== PF3D7_1437900 (HSP40, subfamily A) in Plasmodium falciparum [Q8IL88] ==

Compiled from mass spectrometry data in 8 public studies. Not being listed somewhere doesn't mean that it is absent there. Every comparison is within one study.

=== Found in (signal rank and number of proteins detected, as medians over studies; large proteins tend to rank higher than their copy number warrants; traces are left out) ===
• cultured cells  no. 130 of 3500 (3 studies, 65 to 180)
• gametocytes  no. 180 of 4300 (1 study)
• asexual blood stage (Plasmodium falciparum with Homo sapiens)  no. 240 of 5900 (1 study)
• stage V gametocytes  no. 270 of 2300 (1 study)
• cultured cells (Plasmodium falciparum with Homo sapiens)  no. 430 of 2500 (1 study)

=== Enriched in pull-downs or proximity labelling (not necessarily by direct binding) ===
• GFP-trap pull-downs from nuclear extract of mixed-stage asexual Plasmodium falciparum 3D7 parasites | PHD2-GFP pull-down vs control beads | 3.2x (n=4)
• GFP-trap pull-downs from nuclear extract of mixed-stage asexual Plasmodium falciparum 3D7 parasites | BDP1-GFP pull-down vs control beads | 3.2x (n=4)
• GFP-trap pull-downs from nuclear extract of mixed-stage asexual Plasmodium falciparum 3D7 parasites | TAF1/BDP5-GFP pull-down vs control beads | 2.8x (n=4)
• GFP-trap pull-downs from nuclear extract of mixed-stage asexual Plasmodium falciparum 3D7 parasites | PF3D7_0306100-GFP pull-down vs control beads | 3.7x (n=4); this study has 3 more such comparisons
• streptavidin pull-downs from schizont-stage Plasmodium falciparum NF54 parasites cultured in human erythrocytes | PfSAMS-GFP-BirA pull-down vs wild-type NF54 control pull-down | 2.8x (n=3)